Title: Probable Rho GTPase-activating protein CG5521 (CG5521) in Drosophila melanogaster

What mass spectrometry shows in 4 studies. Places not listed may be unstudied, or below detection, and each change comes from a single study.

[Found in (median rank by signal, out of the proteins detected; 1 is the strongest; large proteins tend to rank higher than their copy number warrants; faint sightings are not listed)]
* prepupa | #1400 of 6900 (1 study)
* S2R+ cells | #1400 of 4200 (1 study)
* larva | #2000 of 5000 (1 study)

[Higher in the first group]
* P. entomophila infection (6 h) vs uninfected [dissected guts of adult male Drosophila melanogaster]: 1.8× (n=5)
* P. entomophila infection (16 h) vs uninfected [dissected guts of adult male Drosophila melanogaster]: 1.7× (n=5)

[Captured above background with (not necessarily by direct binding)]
* detour:GFP pull-down vs GFP alone [anti-GFP pull-downs from Drosophila S2 cells vs anti-GFP pull-downs from Drosophila S2 cells expressing GFP]: 13× (n=3)